Title: lepA Elongation factor 4 in Vibrio cholerae [Q9KPB0]

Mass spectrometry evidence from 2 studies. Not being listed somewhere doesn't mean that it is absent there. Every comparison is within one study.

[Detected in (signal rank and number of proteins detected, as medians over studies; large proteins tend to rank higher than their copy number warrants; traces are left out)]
• cultured cells [no. 340 of 2200 (1 study)]

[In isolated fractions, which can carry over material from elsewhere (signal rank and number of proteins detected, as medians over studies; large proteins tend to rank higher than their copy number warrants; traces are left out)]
• cultured cells, membranes [no. 270 of 1700 (1 study)]

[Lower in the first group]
• rpoN knockout vs wild type — Vibrio cholerae cells — 1.4x (n=4)
• luxO knockout vs wild type — Vibrio cholerae cells — 1.4x (n=4)